**TG 40:2**

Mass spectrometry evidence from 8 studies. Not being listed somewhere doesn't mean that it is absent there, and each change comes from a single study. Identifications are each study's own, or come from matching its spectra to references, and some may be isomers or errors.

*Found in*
• blood plasma (Homo sapiens)  2 studies
• A375 cells (Homo sapiens)  1 study
• aortic valve (Homo sapiens)  1 study
• liver (Mus musculus)  1 study
• inguinal adipose tissue (Mus musculus)  1 study
• perigonadal adipose tissue (Mus musculus)  1 study
• feces (Mus musculus)  1 study

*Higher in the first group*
• plasma of female mice with experimental autoimmune encephalomyelitis; lauric acid-rich diet vs normal chow, both with vehicle: 140-fold (n=9)